Competition of CQ73 photoaffinity labelling by excess CQ31 in human HEK293T cell lysate

CQ31 selectively activates the CARD8 inflammasome, and CQ73 is a CQ31-derived probe with a photoreactive diazirine and an alkyne handle. HEK293T cell lysate was pretreated with a large excess of unmodified CQ31 (100 µM) or with DMSO, then labelled with CQ73 under UV light. Labelled proteins were biotinylated by click chemistry and captured on neutravidin beads. Proteins whose capture falls when CQ31 is present are those whose binding site CQ31 occupies, which marks them as specific targets rather than background.

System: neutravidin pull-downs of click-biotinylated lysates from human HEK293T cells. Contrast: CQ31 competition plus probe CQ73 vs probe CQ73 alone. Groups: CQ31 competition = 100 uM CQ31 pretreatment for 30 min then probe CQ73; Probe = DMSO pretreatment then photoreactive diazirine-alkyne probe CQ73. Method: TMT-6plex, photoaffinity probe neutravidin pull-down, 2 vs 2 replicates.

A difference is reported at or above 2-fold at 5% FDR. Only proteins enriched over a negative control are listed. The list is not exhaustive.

Of 348 proteins compared, none was higher and 2 lower in “CQ31 competition” than in “Probe”.

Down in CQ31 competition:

| Gene | Accession | Name | Fold | q |
| --- | --- | --- | --- | --- |
| PEPD | P12955 | Xaa-Pro dipeptidase | 9.7-fold | 0.002 |
| XPNPEP1 | Q9NQW7 | Xaa-Pro aminopeptidase 1 | 3.3-fold | 0.01 |

Two proteins lose probe labelling when CQ31 is added first: Xaa-Pro dipeptidase (PEPD) and Xaa-Pro aminopeptidase 1 (XPNPEP1). Both are cytosolic peptidases that cleave next to proline, and the loss is larger for PEPD. The experiment was done in lysate, so it shows binding but not which target accounts for CARD8 activation in cells.